**LOC100272475 – Eukaryotic translation initiation factor 3 subunit C in Zea mays**

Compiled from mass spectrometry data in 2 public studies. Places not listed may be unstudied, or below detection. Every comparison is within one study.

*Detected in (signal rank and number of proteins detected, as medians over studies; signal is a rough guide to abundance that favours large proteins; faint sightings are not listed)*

- root | no. 680 of 990 (1 study)
- leaf | no. 950 of 1500 (1 study)

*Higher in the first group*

- PEG osmotic stress vs control in tolerant line [leaves of popcorn maize seedlings of the osmotic-tolerant inbred line 1824-2]: 1.7-fold (n=3)
- PEG osmotic stress vs control in sensitive line [leaves of popcorn maize seedlings of the osmotic-sensitive inbred line 1877-3]: 1.7-fold (n=3)